## Proteome of FACS-sorted pancreatic beta cells from NOD and NOD-LIRKO mice [1-267 of 802]

Non-obese diabetic (NOD) mice spontaneously develop autoimmune type 1 diabetes, in which T cells destroy the insulin-producing beta cells of the pancreatic islets. NOD-LIRKO mice also lack the insulin receptor in liver. The resulting hepatic insulin resistance drives a compensatory expansion of beta-cell mass early in life. Beta cells were isolated from the pancreas of both strains at 8 and 12 weeks of age by fluorescence-activated cell sorting, and the values here combine all these samples.

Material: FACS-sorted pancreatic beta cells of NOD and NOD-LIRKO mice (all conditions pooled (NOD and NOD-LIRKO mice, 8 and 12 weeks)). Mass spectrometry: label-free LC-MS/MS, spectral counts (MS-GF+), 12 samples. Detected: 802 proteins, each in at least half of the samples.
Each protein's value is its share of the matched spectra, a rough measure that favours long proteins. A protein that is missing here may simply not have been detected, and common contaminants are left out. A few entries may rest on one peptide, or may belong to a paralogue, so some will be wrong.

Ins2 (Insulin-2): 110000 ppm; Ins1 (Insulin-1): 72000 ppm; Pdia3 (Protein disulfide-isomerase A3): 30000 ppm; GRP78_MOUSE (78 kDa glucose-regulated protein): 29000 ppm; Scg2 (Secretogranin-2): 25000 ppm; Atp5f1b (ATP synthase F(1) complex catalytic subunit beta, mitochondrial): 17000 ppm; Chga (Chromogranin-A): 16000 ppm; Pcsk2 (Neuroendocrine convertase 2): 13000 ppm; Actb/Actg1 (Actin, cytoplasmic 1): 13000 ppm, seen in 10 of 12.
Hsp90b1 (Endoplasmin): 12000 ppm; Hspd1 (60 kDa heat shock protein, mitochondrial): 10000 ppm; Chgb (Secretogranin-1): 9900 ppm; Hspa8 (Heat shock cognate 71 kDa protein): 9800 ppm; Hnrnpa2b1 (Heterogeneous nuclear ribonucleoproteins A2/B1): 8800 ppm; Iapp (Islet amyloid polypeptide): 7700 ppm; Sod1 (Superoxide dismutase [Cu-Zn]): 6100 ppm; Scg3 (Secretogranin-3): 5900 ppm; GRP75_MOUSE (Stress-70 protein, mitochondrial): 5900 ppm.
Park7 (Parkinson disease protein 7 homolog): 5500 ppm; Calr (Calreticulin): 5400 ppm; Hspe1 (10 kDa heat shock protein, mitochondrial): 5300 ppm; Atp6v1b2 (V-type proton ATPase subunit B, brain isoform): 5200 ppm; Tubb4b (Tubulin beta-4B chain): 5000 ppm; H2bc4 (Histone H2B type 1-C/E/G): 4800 ppm, seen in 11 of 12; Etfa (Electron transfer flavoprotein subunit alpha, mitochondrial): 4700 ppm; Prdx1 (Peroxiredoxin-1): 4600 ppm; Acat1 (Acetyl-CoA acetyltransferase, mitochondrial): 4600 ppm.
Ppia (Peptidyl-prolyl cis-trans isomerase A): 4500 ppm; Mdh2 (Malate dehydrogenase, mitochondrial): 4300 ppm; Cox5a (Cytochrome c oxidase subunit 5A, mitochondrial): 4000 ppm; Eno1 (Alpha-enolase): 4000 ppm; Hnrnpa3 (Heterogeneous nuclear ribonucleoprotein A3): 4000 ppm; Pcsk1 (Neuroendocrine convertase 1): 4000 ppm; Atp5pd (ATP synthase peripheral stalk subunit d, mitochondrial): 4000 ppm; Ndufs1 (NADH-ubiquinone oxidoreductase 75 kDa subunit, mitochondrial): 3800 ppm; Pdia6 (Protein disulfide-isomerase A6): 3800 ppm.
Hyou1 (Hypoxia up-regulated protein 1): 3800 ppm; Erp44 (Endoplasmic reticulum resident protein 44): 3800 ppm; Hnrnpm (Heterogeneous nuclear ribonucleoprotein M): 3700 ppm; Cox5b (Cytochrome c oxidase subunit 5B, mitochondrial): 3600 ppm; Eef1d (Elongation factor 1-delta): 3600 ppm; Gaa (Lysosomal alpha-glucosidase): 3500 ppm; Tuba1a (Tubulin alpha-1A chain): 3500 ppm; Vcp (Transitional endoplasmic reticulum ATPase): 3400 ppm; Scg5 (Neuroendocrine protein 7B2): 3400 ppm.
Uqcrc1 (Cytochrome b-c1 complex subunit 1, mitochondrial): 3400 ppm; Prdx5 (Peroxiredoxin-5, mitochondrial): 3400 ppm; Cpe (Carboxypeptidase E): 3300 ppm; Pcbp1 (Poly(rC)-binding protein 1): 3200 ppm; Pyy (Peptide YY): 3100 ppm; Manf (Mesencephalic astrocyte-derived neurotrophic factor): 3100 ppm; Dstn (Destrin): 3000 ppm; Nucb2 (Nucleobindin-2): 3000 ppm; Atp6v1a (V-type proton ATPase catalytic subunit A): 3000 ppm.
DHSA_MOUSE (Succinate dehydrogenase [ubiquinone] flavoprotein subunit, mitochondrial): 2900 ppm; Idh3a (Isocitrate dehydrogenase [NAD] subunit alpha, mitochondrial): 2800 ppm; Pdhb (Pyruvate dehydrogenase E1 component subunit beta, mitochondrial): 2800 ppm; Ndufs6 (NADH dehydrogenase [ubiquinone] iron-sulfur protein 6, mitochondrial): 2800 ppm; Erp29 (Endoplasmic reticulum resident protein 29): 2800 ppm; Cfl1 (Cofilin-1): 2700 ppm; P4hb (Protein disulfide-isomerase): 2600 ppm; Pdia4 (Protein disulfide-isomerase A4): 2500 ppm; Lmnb2 (Lamin-B2): 2500 ppm.
Ckb (Creatine kinase B-type): 2500 ppm; Rps12 (Small ribosomal subunit protein eS12): 2500 ppm; Rplp2 (Large ribosomal subunit protein P2): 2500 ppm; Rps21 (Small ribosomal subunit protein eS21): 2500 ppm; Npm1 (Nucleophosmin): 2500 ppm; Lman1 (Protein ERGIC-53): 2400 ppm; Actc1/Acta1 (Actin, alpha cardiac muscle 1): 2300 ppm; Ppy (Pancreatic polypeptide prohormone): 2200 ppm; Nme2 (Nucleoside diphosphate kinase B): 2200 ppm.
Pebp1 (Phosphatidylethanolamine-binding protein 1): 2200 ppm; Hnrnpl (Heterogeneous nuclear ribonucleoprotein L): 2100 ppm; Ppp1r1a (Protein phosphatase 1 regulatory subunit 1A): 2100 ppm; Prdx6 (Peroxiredoxin-6): 2100 ppm; Pgam1 (Phosphoglycerate mutase 1): 2000 ppm; Eif5a (Eukaryotic translation initiation factor 5A-1): 2000 ppm; Hnrnpa1 (Heterogeneous nuclear ribonucleoprotein A1): 2000 ppm; Cmpk1 (UMP-CMP kinase): 2000 ppm; Lasp1 (LIM and SH3 domain protein 1): 1900 ppm.
Psmc3 (26S proteasome regulatory subunit 6A): 1900 ppm; Tpi1 (Triosephosphate isomerase): 1900 ppm; Atp5pf (ATP synthase peripheral stalk subunit F6, mitochondrial): 1900 ppm; Gdi1 (Rab GDP dissociation inhibitor alpha): 1800 ppm; Dnajc3 (DnaJ homolog subfamily C member 3): 1800 ppm; Pkm (Pyruvate kinase PKM): 1700 ppm; Ak1 (Adenylate kinase isoenzyme 1): 1700 ppm; Ndufv2 (NADH dehydrogenase [ubiquinone] flavoprotein 2, mitochondrial): 1700 ppm; Atp6v1g1 (V-type proton ATPase subunit G 1): 1700 ppm, seen in 10 of 12.
Eif4a1 (Eukaryotic initiation factor 4A-I): 1700 ppm; Gapdh (Glyceraldehyde-3-phosphate dehydrogenase): 1700 ppm; Cnpy2 (Protein canopy homolog 2): 1700 ppm; Eif3i (Eukaryotic translation initiation factor 3 subunit I): 1700 ppm; Tardbp (TAR DNA-binding protein 43): 1700 ppm; Lmnb1 (Lamin-B1): 1700 ppm; Rpsa (Small ribosomal subunit protein uS2): 1700 ppm; Arhgdia (Rho GDP-dissociation inhibitor 1): 1600 ppm; Tuba1b (Tubulin alpha-1B chain): 1600 ppm.
Dpysl2 (Dihydropyrimidinase-related protein 2): 1600 ppm; Hnrnph1 (Heterogeneous nuclear ribonucleoprotein H): 1600 ppm; Lmna (Prelamin-A/C): 1600 ppm; Mvp (Major vault protein): 1600 ppm; Cct5 (T-complex protein 1 subunit epsilon): 1600 ppm; Hint1 (Adenosine 5'-monophosphoramidase HINT1): 1600 ppm; Dld (Dihydrolipoyl dehydrogenase, mitochondrial): 1600 ppm, seen in 11 of 12; Psma6 (Proteasome subunit alpha type-6): 1500 ppm, seen in 11 of 12; Lgals3bp (Galectin-3-binding protein): 1500 ppm.
Vdac1 (Non-selective voltage-gated ion channel VDAC1): 1500 ppm; Ctsb (Cathepsin B): 1500 ppm; Rps28 (Small ribosomal subunit protein eS28): 1500 ppm; Ywhaz (14-3-3 protein zeta/delta): 1500 ppm, seen in 11 of 12; Cst3 (Cystatin-C): 1400 ppm; Ptprn2 (Receptor-type tyrosine-protein phosphatase N2): 1400 ppm; Pcca (Propionyl-CoA carboxylase alpha chain, mitochondrial): 1400 ppm; CS010_MOUSE (UPF0556 protein C19orf10 homolog): 1400 ppm; Ssbp1 (Single-stranded DNA-binding protein, mitochondrial): 1400 ppm.
Prdx3 (Thioredoxin-dependent peroxide reductase, mitochondrial): 1400 ppm; Stip1 (Stress-induced-phosphoprotein 1): 1400 ppm, seen in 11 of 12; Prdx4 (Peroxiredoxin-4): 1400 ppm; Prdx2 (Peroxiredoxin-2): 1400 ppm; Gpd2 (Glycerol-3-phosphate dehydrogenase, mitochondrial): 1400 ppm, seen in 10 of 12; Ak2 (Adenylate kinase 2, mitochondrial): 1400 ppm; Dbnl (Drebrin-like protein): 1300 ppm; Aldoa (Fructose-bisphosphate aldolase A): 1300 ppm; Lpp (Lipoma-preferred partner homolog): 1300 ppm, seen in 11 of 12.
Pam (Peptidyl-glycine alpha-amidating monooxygenase): 1300 ppm; Nsfl1c (NSFL1 cofactor p47): 1300 ppm; Tufm (Elongation factor Tu, mitochondrial): 1300 ppm, seen in 11 of 12; H4c1 (Histone H4): 1300 ppm; Hnrnpk (Heterogeneous nuclear ribonucleoprotein K): 1300 ppm, seen in 11 of 12; Ogdh (2-oxoglutarate dehydrogenase complex component E1): 1300 ppm, seen in 11 of 12; Ctsd (Cathepsin D): 1300 ppm; Nme1 (Nucleoside diphosphate kinase A): 1300 ppm, seen in 11 of 12; Myl6 (Myosin light polypeptide 6): 1300 ppm.
Cltb (Clathrin light chain B): 1200 ppm; Khsrp (Far upstream element-binding protein 2): 1200 ppm; Gatd3 (Glutamine amidotransferase-like class 1 domain-containing protein 3, mitochondrial): 1200 ppm, seen in 10 of 12; Clu (Clusterin): 1200 ppm; Atp5f1a (ATP synthase F(1) complex subunit alpha, mitochondrial): 1200 ppm; Mdh1 (Malate dehydrogenase, cytoplasmic): 1200 ppm; Krt18 (Keratin, type I cytoskeletal 18): 1200 ppm; Sdf2l1 (Stromal cell-derived factor 2-like protein 1): 1200 ppm; Dnajb9 (DnaJ homolog subfamily B member 9): 1200 ppm.
Cttn (Src substrate cortactin): 1200 ppm; Elavl1 (ELAV-like protein 1): 1200 ppm; SYG_MOUSE (Glycine--tRNA ligase): 1200 ppm, seen in 11 of 12; Ywhag (14-3-3 protein gamma): 1200 ppm, seen in 8 of 12; Tagln2 (Transgelin-2): 1200 ppm; Chchd3 (MICOS complex subunit Mic19): 1200 ppm; Psmc4 (26S proteasome regulatory subunit 6B): 1200 ppm; Dbi (Acyl-CoA-binding protein): 1200 ppm; Cct2 (T-complex protein 1 subunit beta): 1100 ppm.
Ndufs8 (NADH dehydrogenase [ubiquinone] iron-sulfur protein 8, mitochondrial): 1100 ppm; Hist2h2aa1/H2ac20 (Histone H2A type 2-A): 1100 ppm, seen in 11 of 12; Ndufa5 (NADH dehydrogenase [ubiquinone] 1 alpha subcomplex subunit 5): 1100 ppm; Pcbd1 (Pterin-4-alpha-carbinolamine dehydratase): 1100 ppm; Ptprn (Receptor-type tyrosine-protein phosphatase-like N): 1100 ppm; B2m (Beta-2-microglobulin): 1100 ppm, seen in 11 of 12; Uqcrh (Cytochrome b-c1 complex subunit 6, mitochondrial): 1100 ppm; Glul (Glutamine synthetase): 1100 ppm, seen in 10 of 12; Ywhaq (14-3-3 protein theta): 1100 ppm, seen in 9 of 12.
Lamtor1 (Ragulator complex protein LAMTOR1): 1100 ppm; Sec31a (Protein transport protein Sec31A): 1100 ppm; Cplx2 (Complexin-2): 1100 ppm; Gnb1 (Guanine nucleotide-binding protein G(I)/G(S)/G(T) subunit beta-1): 1100 ppm; Prkcsh (Glucosidase 2 subunit beta): 1100 ppm; Tmsb10 (Thymosin beta-10): 1100 ppm, seen in 11 of 12; C1qbp (Complement component 1 Q subcomponent-binding protein, mitochondrial): 1100 ppm; Hadh (Hydroxyacyl-coenzyme A dehydrogenase, mitochondrial): 1100 ppm; Ahcy (Adenosylhomocysteinase): 1100 ppm, seen in 10 of 12.
Ganab (Neutral alpha-glucosidase AB): 1000 ppm; Hint2 (Adenosine 5'-monophosphoramidase HINT2): 1000 ppm; Fh (Fumarate hydratase, mitochondrial): 1000 ppm, seen in 11 of 12; Cryba2 (Beta-crystallin A2): 1000 ppm; Etfb (Electron transfer flavoprotein subunit beta): 990 ppm; Glo1 (Lactoylglutathione lyase): 990 ppm, seen in 11 of 12; Psap (Prosaposin): 970 ppm; Tpt1 (Translationally-controlled tumor protein): 960 ppm; Fkbp4 (Peptidyl-prolyl cis-trans isomerase FKBP4): 960 ppm.
Ddt (D-dopachrome decarboxylase): 950 ppm; Uqcrfs1 (Cytochrome b-c1 complex subunit Rieske, mitochondrial): 950 ppm; Psma3 (Proteasome subunit alpha type-3): 950 ppm; Fkbp2 (Peptidyl-prolyl cis-trans isomerase FKBP2): 940 ppm; Dpp7 (Dipeptidyl peptidase 2): 930 ppm; Cct8 (T-complex protein 1 subunit theta): 930 ppm; Wdr1 (WD repeat-containing protein 1): 920 ppm, seen in 10 of 12; Fkbp1a (Peptidyl-prolyl cis-trans isomerase FKBP1A): 920 ppm, seen in 11 of 12; Eef1b (Elongation factor 1-beta): 920 ppm.
Bpnt1 (3'(2'),5'-bisphosphate nucleotidase 1): 920 ppm; Eef2 (Elongation factor 2): 920 ppm, seen in 11 of 12; Cnn3 (Calponin-3): 920 ppm; Sqstm1 (Sequestosome-1): 900 ppm; Pfdn2 (Prefoldin subunit 2): 900 ppm; Pdcd5 (Programmed cell death protein 5): 880 ppm; Ppa1 (Inorganic pyrophosphatase): 880 ppm; Psmd4 (26S proteasome non-ATPase regulatory subunit 4): 880 ppm, seen in 11 of 12; Ndufs3 (NADH dehydrogenase [ubiquinone] iron-sulfur protein 3, mitochondrial): 870 ppm.
IMMT_MOUSE (Mitochondrial inner membrane protein): 870 ppm; Tpd52 (Tumor protein D52): 870 ppm; Napg (Gamma-soluble NSF attachment protein): 860 ppm; Npc2 (NPC intracellular cholesterol transporter 2): 860 ppm; Guk1 (Guanylate kinase): 860 ppm, seen in 11 of 12; Ufm1 (Ubiquitin-fold modifier 1): 860 ppm; Pfdn1 (Prefoldin subunit 1): 850 ppm; Sfpq (Splicing factor, proline- and glutamine-rich): 850 ppm, seen in 11 of 12; Clta (Clathrin light chain A): 850 ppm.
Prkar1a (cAMP-dependent protein kinase type I-alpha regulatory subunit): 850 ppm; Aldh9a1 (4-trimethylaminobutyraldehyde dehydrogenase): 830 ppm, seen in 10 of 12; Impa1 (Inositol monophosphatase 1): 830 ppm; Bckdha (2-oxoisovalerate dehydrogenase subunit alpha, mitochondrial): 830 ppm, seen in 11 of 12; Gnb2 (Guanine nucleotide-binding protein G(I)/G(S)/G(T) subunit beta-2): 830 ppm; Eno2 (Gamma-enolase): 820 ppm, seen in 10 of 12; Atp5f1d (ATP synthase F(1) complex subunit delta, mitochondrial): 810 ppm; Tubb2a (Tubulin beta-2A chain): 810 ppm; Tubb5 (Tubulin beta-5 chain): 810 ppm, seen in 11 of 12.
Sec23b (Protein transport protein Sec23B): 800 ppm; Anxa5 (Annexin A5): 800 ppm; Ivd (Isovaleryl-CoA dehydrogenase, mitochondrial): 800 ppm; Ndufv3 (NADH dehydrogenase [ubiquinone] flavoprotein 3, mitochondrial): 800 ppm, seen in 10 of 12; Ctbp1 (C-terminal-binding protein 1): 790 ppm, seen in 9 of 12; Hnrnpab (Heterogeneous nuclear ribonucleoprotein A/B): 790 ppm; Rexo2 (Oligoribonuclease, mitochondrial): 780 ppm; Acly (ATP-citrate synthase): 780 ppm; Sod2 (Superoxide dismutase [Mn], mitochondrial): 770 ppm.
Pc (Pyruvate carboxylase, mitochondrial): 770 ppm, seen in 11 of 12; Eif3h (Eukaryotic translation initiation factor 3 subunit H): 770 ppm; Ranbp1 (Ran-specific GTPase-activating protein): 760 ppm; Prrc1 (Protein PRRC1): 760 ppm, seen in 11 of 12; Banf1 (Barrier-to-autointegration factor): 760 ppm; Nenf (Neudesin): 750 ppm; Cpq (Carboxypeptidase Q): 750 ppm; Pfdn6 (Prefoldin subunit 6): 740 ppm; Rplp1 (Large ribosomal subunit protein P1): 740 ppm.
Stoml2 (Stomatin-like protein 2, mitochondrial): 740 ppm, seen in 11 of 12; Rpn1 (Dolichyl-diphosphooligosaccharide--protein glycosyltransferase subunit 1): 730 ppm, seen in 9 of 12; Vdac2 (Non-selective voltage-gated ion channel VDAC2): 730 ppm; Pcbp2 (Poly(rC)-binding protein 2): 720 ppm; Psmb6 (Proteasome subunit beta type-6): 720 ppm; Pgls (6-phosphogluconolactonase): 720 ppm; Tpd52l2 (Tumor protein D54): 710 ppm; Lpl (Lipoprotein lipase): 710 ppm; Hagh (Hydroxyacylglutathione hydrolase, mitochondrial): 710 ppm, seen in 11 of 12.
Eif3f (Eukaryotic translation initiation factor 3 subunit F): 710 ppm, seen in 11 of 12; Pgm3 (Phosphoacetylglucosamine mutase): 700 ppm, seen in 11 of 12; Creld2 (Protein disulfide isomerase Creld2): 700 ppm; Gpx1 (Glutathione peroxidase 1): 700 ppm; Krt8 (Keratin, type II cytoskeletal 8): 690 ppm; Septin11 (Septin-11): 690 ppm, seen in 10 of 12; Echs1 (Enoyl-CoA hydratase, mitochondrial): 690 ppm, seen in 11 of 12; Cox17 (Cytochrome c oxidase copper chaperone): 680 ppm, seen in 11 of 12; Dctn2 (Dynactin subunit 2): 680 ppm.
Cox6b1 (Cytochrome c oxidase subunit 6B1): 680 ppm, seen in 7 of 12; Atp5if1 (ATPase inhibitor, mitochondrial): 680 ppm, seen in 8 of 12; Suox (Sulfite oxidase, mitochondrial): 670 ppm; Nedd8 (Ubiquitin-like protein NEDD8): 670 ppm, seen in 10 of 12; Ctsz (Cathepsin Z): 670 ppm; H1-0 (Histone H1.0): 670 ppm, seen in 9 of 12; Mif (Macrophage migration inhibitory factor): 660 ppm; Rbp4 (Retinol-binding protein 4): 660 ppm; Jpt2 (Jupiter microtubule associated homolog 2): 660 ppm.
Nudt5 (ADP-sugar pyrophosphatase): 660 ppm, seen in 11 of 12; Grpel1 (GrpE protein homolog 1, mitochondrial): 660 ppm; Pgk1 (Phosphoglycerate kinase 1): 650 ppm, seen in 10 of 12; Nucb1 (Nucleobindin-1): 650 ppm, seen in 11 of 12; Gdi2 (Rab GDP dissociation inhibitor beta): 650 ppm, seen in 9 of 12; Tbca (Tubulin-specific chaperone A): 650 ppm, seen in 11 of 12.

Insulin-1 and insulin-2 lead the list. They are followed by a large secretory-granule machinery: chromogranin A, secretogranins, islet amyloid polypeptide, the prohormone convertases PC1/3 and PC2, the PC2 chaperone 7B2 and carboxypeptidase E. ER folding chaperones such as BiP, PDI A3 and endoplasmin are also prominent, fitting a cell devoted to proinsulin synthesis.